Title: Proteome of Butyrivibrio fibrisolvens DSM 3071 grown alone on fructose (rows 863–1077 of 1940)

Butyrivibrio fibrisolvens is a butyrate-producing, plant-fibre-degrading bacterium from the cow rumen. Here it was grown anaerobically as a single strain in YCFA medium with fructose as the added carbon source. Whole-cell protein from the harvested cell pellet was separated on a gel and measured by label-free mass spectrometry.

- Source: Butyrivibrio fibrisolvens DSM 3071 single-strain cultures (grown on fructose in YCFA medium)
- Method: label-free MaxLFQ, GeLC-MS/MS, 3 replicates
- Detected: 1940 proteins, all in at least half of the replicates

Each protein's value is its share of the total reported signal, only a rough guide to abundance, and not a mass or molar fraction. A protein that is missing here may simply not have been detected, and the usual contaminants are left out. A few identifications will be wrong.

rank,id,protein name,share (ppm),seen in
863,SHJ07763.1,Methyltransferase domain-containing protein,120,3/3
864,SHI02844.1,"NADH-FMN oxidoreductase RutF, flavin reductase (DIM6/NTAB) family",120,3/3
865,SHH48013.1,signal recognition particle subunit FFH/SRP54 (srp54),120,3/3
866,SHJ06167.1,hypothetical protein SAMN02745229_04046,120,3/3
867,SHI15375.1,"c-di-GMP-binding flagellar brake protein YcgR, contains PilZNR and PilZ domains",120,3/3
868,SHI27727.1,diguanylate cyclase (GGDEF) domain-containing protein,120,3/3
869,SHI52809.1,ADP-ribose pyrophosphatase,120,3/3
870,SHH42400.1,Acyl-CoA synthetase (AMP-forming)/AMP-acid ligase II,120,3/3
871,SHI39901.1,trk system potassium uptake protein TrkA,120,3/3
872,SHI42067.1,23S rRNA (cytosine1962-C5)-methyltransferase,110,3/3
873,SHI73286.1,hypothetical protein SAMN02745229_03543,110,3/3
874,SHJ02962.1,Diadenosine tetraphosphate (Ap4A) hydrolase,110,3/3
875,SHH49111.1,hypothetical protein SAMN02745229_00571,110,3/3
876,SHJ04772.1,ATP-dependent Lon protease,110,3/3
877,SHI34729.1,"Cell fate regulator YaaT, PSP1 superfamily (controls sporulation, competence, biofilm development)",110,3/3
878,SHI52854.1,hypothetical protein SAMN02745229_03232,110,3/3
879,SHI24066.1,segregation and condensation protein B,110,3/3
880,SHH68328.1,aminoglycoside 3-N-acetyltransferase,110,3/3
881,SHI15476.1,flagellar motor switch protein FliN/FliY,110,3/3
882,SHI18502.1,hypothetical protein SAMN02745229_01928,110,3/3
883,SHI04039.1,N-acylneuraminate cytidylyltransferase,110,3/3
884,SHH68203.1,"Vancomycin resistance protein YoaR, contains peptidoglycan-binding and VanW domains",110,3/3
885,SHH43614.1,small subunit ribosomal protein S20,110,3/3
886,SHI15036.1,hypothetical protein SAMN02745229_01668,110,3/3
887,SHI23152.1,Phosphopantetheine adenylyltransferase,110,3/3
888,SHI85242.1,citrate synthase,110,3/3
889,SHI72552.1,"Cell wall-associated hydrolase, NlpC family",110,3/3
890,SHJ04078.1,hypothetical protein SAMN02745229_04015,110,3/3
891,SHI23321.1,large subunit ribosomal protein L27,110,3/3
892,SHI59363.1,peptide chain release factor 3,110,3/3
893,SHH70028.1,"RNA polymerase sigma-70 factor, ECF subfamily",110,3/3
894,SHH14371.1,phosphopantothenoylcysteine decarboxylase / phosphopantothenate--cysteine ligase,110,3/3
895,SHI20717.1,16S rRNA (uracil1498-N3)-methyltransferase,110,3/3
896,SHI28400.1,"CDP-glucose 4,6-dehydratase",110,3/3
897,SHH42471.1,pseudouridine kinase,110,3/3
898,SHI20117.1,putative hydrolase,110,3/3
899,SHI95531.1,Ca-activated chloride channel family protein,110,3/3
900,SHH13006.1,TPR repeat,110,3/3
901,SHI38486.1,alpha-galactosidase,110,3/3
902,SHH83675.1,septum formation protein,110,3/3
903,SHI25315.1,alanyl-tRNA synthetase,110,3/3
904,SHH06029.1,L-lactate dehydrogenase,110,3/3
905,SHJ06074.1,rhamnosyltransferase,110,3/3
906,SHI25970.1,16S rRNA (adenine1518-N6/adenine1519-N6)-dimethyltransferase,110,3/3
907,SHI28380.1,hypothetical protein SAMN02745229_02751,110,3/3
908,SHI93783.1,multiple sugar transport system permease protein,110,3/3
909,SHI52630.1,glycerol kinase,100,3/3
910,SHI77737.1,"acetolactate synthase, small subunit",100,3/3
911,SHI52949.1,HDIG domain-containing protein/prepilin-type processing-associated H-X9-DG domain-containing protein,100,3/3
912,SHI25052.1,Acetyltransferase (GNAT) domain-containing protein,100,3/3
913,SHH03082.1,queuine tRNA-ribosyltransferase,100,3/3
914,SHI26907.1,preprotein translocase subunit SecE,100,3/3
915,SHJ06721.1,hypothetical protein SAMN02745229_04050,100,3/3
916,SHI24033.1,"oxaloacetate decarboxylase, beta subunit",100,3/3
917,SHH94327.1,ribosomal protein S12 methylthiotransferase,100,3/3
918,SHH53697.1,shikimate dehydrogenase,100,3/3
919,SHI66048.1,hypothetical protein SAMN02745229_03418,100,3/3
920,SHI96615.1,N-6 DNA Methylase,100,3/3
921,SHI17585.1,tRNA threonylcarbamoyladenosine biosynthesis protein TsaE,100,3/3
922,SHI15845.1,"transcriptional regulator, TetR family",100,3/3
923,SHH13204.1,transcription termination factor Rho,100,3/3
924,SHI20620.1,ribonuclease J,100,3/3
925,SHH93109.1,hypothetical protein SAMN02745229_01207,100,3/3
926,SHH69736.1,hypothetical protein SAMN02745229_00851,100,3/3
927,SHI13222.1,endoglucanase,100,3/3
928,SHI03554.1,UDP-4-amino-4-deoxy-L-arabinose formyltransferase / UDP-glucuronic acid dehydrogenase (UDP-4-keto-hexauronic acid decarboxylating),100,3/3
929,SHI13046.1,Capsular polysaccharide biosynthesis protein,100,3/3
930,SHI59052.1,ribosome-binding factor A,100,3/3
931,SHH49009.1,hypothetical protein SAMN02745229_00568,100,3/3
932,SHI35931.1,beta-glucosidase,100,3/3
933,SHI60454.1,"Nucleotidyl transferase AbiEii toxin, Type IV TA system",100,3/3
934,SHI52092.1,UPF0042 nucleotide-binding protein,100,3/3
935,SHI03499.1,"HAD-superfamily phosphatase, subfamily IIIC/FkbH-like domain-containing protein",100,3/3
936,SHI28302.1,"Glycosyltransferase, GT2 family",100,3/3
937,SHI12912.1,4Fe-4S dicluster domain-containing protein,100,3/3
938,SHI77776.1,"acetolactate synthase, large subunit",100,3/3
939,SHI11610.1,hybrid cluster protein-associated redox disulfide domain-containing protein,100,3/3
940,SHI22914.1,probable phosphoglycerate mutase,100,3/3
941,SHI27797.1,GTP-binding protein HflX,99,3/3
942,SHI25418.1,"two component transcriptional regulator, LytTR family",99,3/3
943,SHI22971.1,Holliday junction DNA helicase subunit RuvB,99,3/3
944,SHI02979.1,radical SAM additional 4Fe4S-binding SPASM domain-containing protein,98,3/3
945,SHI45658.1,TIGR01440 family protein,98,3/3
946,SHI11229.1,molecular chaperone HtpG,97,3/3
947,SHI23076.1,large subunit ribosomal protein L28,97,3/3
948,SHH47725.1,condensin subunit Smc,97,3/3
949,SHI53361.1,F-type H+-transporting ATPase subunit c,96,3/3
950,SHI26048.1,"DNA-binding response regulator, OmpR family, contains REC and winged-helix (wHTH) domain",96,3/3
951,SHI26015.1,cobalt/nickel transport system ATP-binding protein,96,3/3
952,SHI92655.1,"transcriptional regulator, TetR family",95,3/3
953,SHH11288.1,Methyltransferase domain-containing protein,95,3/3
954,SHH68451.1,UDPglucose--hexose-1-phosphate uridylyltransferase,95,3/3
955,SHI25265.1,"uncharacterized protein, PH0010 family/AmmeMemoRadiSam system protein A/AmmeMemoRadiSam system protein B",95,3/3
956,SHI74872.1,"GTPase, G3E family",94,3/3
957,SHH45923.1,simple sugar transport system permease protein,94,2/3
958,SHH03867.1,glutamate 5-kinase,94,3/3
959,SHI18622.1,dihydropteroate synthase,94,3/3
960,SHH84648.1,Transglutaminase-like superfamily protein,93,3/3
961,SHI47229.1,hypothetical protein SAMN02745229_03148,93,3/3
962,SHJ07803.1,Acetyltransferase (GNAT) family protein,93,3/3
963,SHI38707.1,maltose alpha-D-glucosyltransferase/ alpha-amylase,93,3/3
964,SHI12648.1,Carbon starvation protein CstA,93,3/3
965,SHI59827.1,NAD+ kinase,93,3/3
966,SHI11674.1,hypothetical protein SAMN02745229_01513,93,3/3
967,SHH53531.1,"Uncharacterized conserved protein YgiM, contains N-terminal SH3 domain, DUF1202 family",93,3/3
968,SHI59108.1,phosphoesterase RecJ domain-containing protein,92,3/3
969,SHI15579.1,Protein of unknown function,92,3/3
970,SHI94539.1,amino acid adenylation domain-containing protein,92,3/3
971,SHI97882.1,penicillin-binding protein 1A,92,3/3
972,SHI24240.1,"ATP-binding cassette, subfamily F, member 3",91,3/3
973,SHI11560.1,large subunit ribosomal protein L20,91,3/3
974,SHI11831.1,hydrogenase nickel incorporation protein HypB,91,3/3
975,SHI66732.1,hypothetical protein SAMN02745229_03433,91,3/3
976,SHH13679.1,"HAD-superfamily subfamily IIA hydrolase, TIGR01457",91,3/3
977,SHH85492.1,"L-ascorbate metabolism protein UlaG, beta-lactamase superfamily",91,3/3
978,SHI13960.1,Protein of unknown function,91,3/3
979,SHI11888.1,"dinuclear metal center protein, YbgI/SA1388 family",90,3/3
980,SHI04405.1,DNA replication protein DnaC,90,3/3
981,SHI15909.1,"Glyoxylase, beta-lactamase superfamily II",90,3/3
982,SHI51560.1,unsaturated rhamnogalacturonyl hydrolase,89,3/3
983,SHH89231.1,"Sugar kinase of the NBD/HSP70 family, may contain an N-terminal HTH domain",89,3/3
984,SHI27317.1,hypothetical protein SAMN02745229_02634,89,3/3
985,SHI13248.1,HPr Serine kinase C-terminal domain-containing protein,89,3/3
986,SHH45074.1,HD domain-containing protein,89,3/3
987,SHH66976.1,phosphinothricin acetyltransferase,89,3/3
988,SHH90745.1,Methyltransferase domain-containing protein,89,3/3
989,SHI25059.1,Acetyltransferase (GNAT) domain-containing protein,89,3/3
990,SHI17771.1,diguanylate cyclase (GGDEF) domain-containing protein,88,3/3
991,SHH41069.1,"iron (metal) dependent repressor, DtxR family",87,3/3
992,SHI25965.1,hypothetical protein SAMN02745229_02497,87,3/3
993,SHH53409.1,Protein of unknown function,87,3/3
994,SHI75023.1,"DNA-binding transcriptional regulator, GntR family",87,3/3
995,SHI95455.1,6-phosphofructokinase 1,86,3/3
996,SHI88663.1,"UDP-2-acetamido-2,6-beta-L-arabino-hexul-4-ose reductase",86,3/3
997,SHI24073.1,condensin subunit ScpA,86,3/3
998,SHI73367.1,formate/nitrite transporter,86,3/3
999,SHJ07725.1,8-oxo-dGTP diphosphatase,86,3/3
1000,SHH85849.1,"Endo-1,4-beta-xylanase, GH35 family",86,3/3
1001,SHH45126.1,Metallo-beta-lactamase superfamily protein,85,3/3
1002,SHI29135.1,SH3 domain-containing protein,85,3/3
1003,SHH47120.1,large conductance mechanosensitive channel,85,3/3
1004,SHI15396.1,flagellar biosynthesis protein FlhF,85,3/3
1005,SHI29888.1,hypothetical protein SAMN02745229_02857,85,3/3
1006,SHH82864.1,"DNA-directed RNA polymerase, subunit RPC12/RpoP, contains C4-type Zn-finger",84,3/3
1007,SHH82894.1,uncharacterized protein SAMN02745229_00920,84,3/3
1008,SHI24588.1,hypothetical protein SAMN02745229_02364,84,3/3
1009,SHI16710.1,beta-galactosidase,84,3/3
1010,SHI11878.1,tRNA (adenine22-N1)-methyltransferase,84,3/3
1011,SHI03064.1,Glycosyl transferase family 2,84,3/3
1012,SHH13385.1,ADP-ribose pyrophosphatase,83,3/3
1013,SHI78906.1,Acetyltransferase (GNAT) family protein,83,3/3
1014,SHH13913.1,Glycosyl hydrolases family 32 N-terminal domain-containing protein,83,3/3
1015,SHI29250.1,5-bromo-4-chloroindolyl phosphate hydrolysis protein,83,3/3
1016,SHI77806.1,5-methyltetrahydrofolate--homocysteine methyltransferase,83,3/3
1017,SHI18591.1,beta-glucosidase,82,3/3
1018,SHI27923.1,peptide-methionine (S)-S-oxide reductase,82,3/3
1019,SHI84974.1,"electron transport complex, RnfABCDGE type, B subunit",82,3/3
1020,SHI58143.1,"LD-carboxypeptidase LdcB, LAS superfamily",82,3/3
1021,SHI27689.1,hypothetical protein SAMN02745229_02663,82,3/3
1022,SHI11175.1,2-isopropylmalate synthase,81,3/3
1023,SHI33128.1,Sugar phosphate isomerase/epimerase,81,3/3
1024,SHH13951.1,hypothetical protein SAMN02745229_00333,81,3/3
1025,SHH94460.1,pyridoxine kinase,80,3/3
1026,SHI20445.1,exodeoxyribonuclease V alpha subunit,80,2/3
1027,SHI23129.1,DNA gyrase subunit B,80,3/3
1028,SHI97263.1,DNA-damage-inducible protein J,80,3/3
1029,SHI11820.1,hydrogenase nickel incorporation protein HypB,80,3/3
1030,SHI70698.1,LacI family transcriptional regulator,80,3/3
1031,SHI35109.1,hypothetical protein SAMN02745229_02947,79,3/3
1032,SHH02806.1,"1,4-alpha-glucan branching enzyme",79,3/3
1033,SHI15886.1,basic membrane protein A,79,3/3
1034,SHH69538.1,GDSL-like Lipase/Acylhydrolase family protein,79,3/3
1035,SHI17545.1,N6-L-threonylcarbamoyladenine synthase,79,3/3
1036,SHH94768.1,prepilin-type N-terminal cleavage/methylation domain-containing protein,79,3/3
1037,SHI11750.1,hypothetical protein SAMN02745229_01520,79,3/3
1038,SHI18432.1,ATPase components of ABC transporters with duplicated ATPase domains,79,3/3
1039,SHJ04542.1,Uncharacterized protein YPO0396,79,3/3
1040,SHH88108.1,Glycosidase,78,3/3
1041,SHJ12158.1,"hypothetical protein SAMN02745229_04124, partial",78,3/3
1042,SHI15689.1,DNA topoisomerase-1,78,3/3
1043,SHI25104.1,ribosomal-protein-alanine N-acetyltransferase,78,3/3
1044,SHI20600.1,Predicted O-methyltransferase YrrM,78,3/3
1045,SHJ10982.1,adenosylcobyric acid synthase (glutamine-hydrolysing),78,3/3
1046,SHI28415.1,acetolactate synthase-1/2/3 large subunit,78,3/3
1047,SHH41921.1,hypothetical protein SAMN02745229_00397,77,3/3
1048,SHI95775.1,glutamine synthetase,77,3/3
1049,SHI48706.1,P-loop protein of unknown function,77,3/3
1050,SHH66607.1,Sugar phosphate isomerase/epimerase,77,3/3
1051,SHI29067.1,"Lysophospholipase, alpha-beta hydrolase superfamily",77,3/3
1052,SHH69940.1,carboxynorspermidine decarboxylase,77,3/3
1053,SHI25294.1,"transcriptional regulator, CarD family",77,3/3
1054,SHI29196.1,"transcriptional regulator, BadM/Rrf2 family",76,3/3
1055,SHH58718.1,Muramoyltetrapeptide carboxypeptidase LdcA (peptidoglycan recycling),76,3/3
1056,SHJ02510.1,zinc-ribbon domain-containing protein,76,2/3
1057,SHI16806.1,beta-N-acetylhexosaminidase,76,3/3
1058,SHI04682.1,"c-di-AMP phosphodiesterase, consists of a GGDEF-like and DHH domains",76,3/3
1059,SHH06540.1,anti-sigma B factor antagonist,76,3/3
1060,SHI62938.1,hypothetical protein SAMN02745229_03377,76,3/3
1061,SHI20403.1,YbbR domain-containing protein,75,3/3
1062,SHH88580.1,glycogen operon protein,75,3/3
1063,SHI29102.1,Uncharacterized membrane protein YesL,75,3/3
1064,SHH58046.1,L-serine dehydratase,75,3/3
1065,SHH90506.1,"Glyoxylase, beta-lactamase superfamily II",75,3/3
1066,SHI28321.1,teichoic acid transport system ATP-binding protein,75,3/3
1067,SHH83645.1,polyphosphate kinase,74,3/3
1068,SHH88132.1,ribose 5-phosphate isomerase B,74,3/3
1069,SHI31335.1,Glycosyltransferase involved in cell wall bisynthesis,74,3/3
1070,SHI73406.1,hypothetical protein SAMN02745229_03546,74,3/3
1071,SHI76335.1,Cytidylate kinase,74,3/3
1072,SHI92712.1,ribokinase,74,3/3
1073,SHI94927.1,uncharacterized protein SAMN02745229_03881,74,3/3
1074,SHJ00222.1,hypothetical protein SAMN02745229_03957,74,3/3
1075,SHI56600.1,16S rRNA (guanine527-N7)-methyltransferase,74,3/3
1076,SHI04078.1,Glycosyltransferase family 52,74,3/3
1077,SHH46020.1,homocysteine S-methyltransferase,73,3/3